== Xenopus tropicalis COP9 signalosome complex subunit 7b (cops7b) ==

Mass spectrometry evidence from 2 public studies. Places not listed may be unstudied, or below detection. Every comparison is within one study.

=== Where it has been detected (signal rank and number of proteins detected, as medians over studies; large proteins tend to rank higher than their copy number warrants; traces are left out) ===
embryo [#910 of 1900 (1 study)]
toe tip with claw [#1000 of 2100 (1 study)]

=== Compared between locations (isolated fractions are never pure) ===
clawed inner toe tips vs back skin — Xenopus tropicalis — quantified only in clawed toe (n=3)